CASP1 Casparian strip membrane protein 1 in Arabidopsis thaliana

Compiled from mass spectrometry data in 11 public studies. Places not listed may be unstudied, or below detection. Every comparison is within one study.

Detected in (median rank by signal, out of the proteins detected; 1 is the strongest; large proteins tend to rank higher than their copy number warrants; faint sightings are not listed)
* root [no. 2000 of 4800 (5 studies, 770 to 4200)]
* seedling [no. 3000 of 5400 (2 studies, 2700 to 3300)]

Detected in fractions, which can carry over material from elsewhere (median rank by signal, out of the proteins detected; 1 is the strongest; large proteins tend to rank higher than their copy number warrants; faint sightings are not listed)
* root, plasma membrane [no. 1200 of 4800 (1 study)]

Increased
* roots of 11-day-old Arabidopsis thaliana seedlings | 10 mM KNO3 vs 1 mM KNO3, in Col-0 wild type | 2.6x (n=4)

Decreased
* 12-day-old Arabidopsis thaliana seedlings | snap33-1 mutant vs wild type | 1.7x (n=3)

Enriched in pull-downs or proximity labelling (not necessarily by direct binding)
* streptavidin pull-downs from roots of Arabidopsis thaliana seedlings fed biotin | CASP1-TurboID vs cytosolic TurboID | 140x (n=3)
* streptavidin pull-downs from roots of Arabidopsis thaliana seedlings fed biotin | CASP1-TurboID vs plasma membrane TurboID (SYP122) | 63x (n=3)